# CYB5R3 – NADH-cytochrome b5 reductase in Equus caballus

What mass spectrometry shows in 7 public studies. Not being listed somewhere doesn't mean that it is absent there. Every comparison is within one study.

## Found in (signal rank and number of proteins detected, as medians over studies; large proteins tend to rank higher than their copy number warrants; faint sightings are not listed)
  superficial digital flexor tendon	no. 110 of 4600 (1 study)
  common digital extensor tendon	no. 140 of 3800 (1 study)
  deep digital flexor tendon	no. 140 of 3900 (1 study)
  right ventricle	no. 300 of 4600 (1 study)
  endometrium	no. 480 of 2000 (1 study)
  myofibroblasts	no. 720 of 3200 (1 study)
  left ventricle	no. 760 of 3600 (2 studies, 260 to 1300)
  right atrium	no. 790 of 3900 (2 studies, 270 to 1300)
  left atrium	no. 1100 of 3100 (3 studies, 320 to 1200)
  articular cartilage	no. 1400 of 3000 (1 study)

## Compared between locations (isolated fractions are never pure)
  superficial digital flexor tendon vs common digital extensor tendon [Equus caballus]: 1.6x higher (n=19)